== Mrps15 Small ribosomal subunit protein uS15m, Rattus norvegicus [Q5XI37] ==

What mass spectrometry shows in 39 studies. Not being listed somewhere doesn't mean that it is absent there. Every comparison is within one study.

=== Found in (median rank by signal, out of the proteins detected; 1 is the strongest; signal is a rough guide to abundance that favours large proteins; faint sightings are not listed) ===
* kidney tubules: no. 1400 of 5900 (1 study)
* heart: no. 1400 of 4600 (5 studies, 1300 to 2600)
* glomerulus: no. 1700 of 6200 (1 study)
* atrial cardiomyocytes: no. 1700 of 4400 (1 study)
* left ventricle: no. 1900 of 5400 (1 study)
* R28 cells: no. 1700 of 4200 (1 study)
* primitive heart tube: no. 2200 of 7100 (1 study)
* right ventricle: no. 2000 of 5300 (1 study)
* heart primordium: no. 2500 of 7200 (1 study)
* INS-1 832/13 cells: no. 1700 of 3200 (1 study)
* heart ventricle: no. 1400 of 2100 (1 study)
* kidney: no. 2500 of 6200 (4 studies, 1900 to 3000)
* liver: no. 2400 of 5900 (2 studies, 2300 to 2600)
* lateral septum: no. 2000 of 3800 (1 study)
* heart left ventricle: no. 1900 of 3400 (3 studies, 1300 to 2000)
* cardiomyocytes: no. 2100 of 4000 (1 study)
* INS-1 cells: no. 2400 of 5000 (1 study)
* frontal cortex: no. 2900 of 6700 (1 study)
* INS-1E cells: no. 3600 of 10000 (1 study)
* left atrium: no. 2800 of 5600 (1 study)
* right atrium: no. 2900 of 5700 (1 study)
* spinal cord: no. 3100 of 5500 (2 studies, 1900 to 4200)
* nucleus accumbens: no. 3300 of 5900 (2 studies, 2300 to 4300)
* hippocampus: no. 4000 of 8000 (3 studies, 3600 to 5100)
* cultured neuronal cells: no. 3800 of 6300 (1 study)
* bone marrow mesenchymal stromal cells: no. 4200 of 7300 (1 study)
* neurointermediate lobe of pituitary: no. 4900 of 7800 (1 study)

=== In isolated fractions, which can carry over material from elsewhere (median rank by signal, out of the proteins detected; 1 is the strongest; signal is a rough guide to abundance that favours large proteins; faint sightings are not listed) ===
* INS-1E cells, membranes: no. 1900 of 9300 (1 study)

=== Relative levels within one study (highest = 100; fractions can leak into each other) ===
* right ventricle 100, left ventricle 96, right atrium 41, left atrium 37
* fractions of INS-1E cells: membranes 100, whole 44, nucleus 27

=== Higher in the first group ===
* 7-day myotubes vs undifferentiated myoblasts [membrane-enriched fraction of rat L6 myoblast cell line differentiated into myotubes]: 1.5× (n=3)
* Torin1 vs untreated, wild type [rat RCS chondrosarcoma cells]: 1.7× (n=4)

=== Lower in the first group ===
* Tbx18 transduction vs GFP transduction [neonatal rat ventricular myocytes in culture]: 1.3× (n=5)

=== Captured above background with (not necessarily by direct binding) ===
* Lys63-ubiquitin pull-down vs control pull-down [pull-downs from primary rat cortical neuron cultures]: quantified only in K63 ubiquitin (n=3)

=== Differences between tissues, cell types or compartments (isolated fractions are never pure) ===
* defect callus with scaffold vs contralateral bone, diabetic rats, 21 days [femoral bone tissue of rats]: 2.2× higher (n=4)
* membrane fraction vs total lysate [Rattus norvegicus INS-1E cells]: 1.9× higher (n=3)
* nucleus vs total lysate [Rattus norvegicus INS-1E cells]: 1.7× lower (n=3)
* left atrium vs left ventricle [heart tissue of rats]: 2.4× lower (n=3)
* right atrium vs right ventricle [heart tissue of rats]: 2.3× lower (n=3)